Vitis vinifera VIT_04s0023g00730, Peptidase A1 domain-containing protein

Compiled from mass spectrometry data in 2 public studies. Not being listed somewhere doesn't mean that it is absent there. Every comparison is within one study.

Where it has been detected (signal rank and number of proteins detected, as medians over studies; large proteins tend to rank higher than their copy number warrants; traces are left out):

  leaf petiole | rank 1500 of 3900 (1 study)
  leaf petiole (Vitis vinifera with Grapevine red blotch virus) | rank 1800 of 4000 (1 study)
  young leaf | rank 1400 of 2400 (1 study)

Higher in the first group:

  veraison vs pre-veraison [berry mesocarp of Niagara Rosada grapevine]: 2.7× (n=3)
  post-veraison vs pre-veraison [berry mesocarp of Niagara Rosada grapevine]: 5.2× (n=3)
  post-veraison vs veraison [berry mesocarp of Niagara Rosada grapevine]: 1.9× (n=3)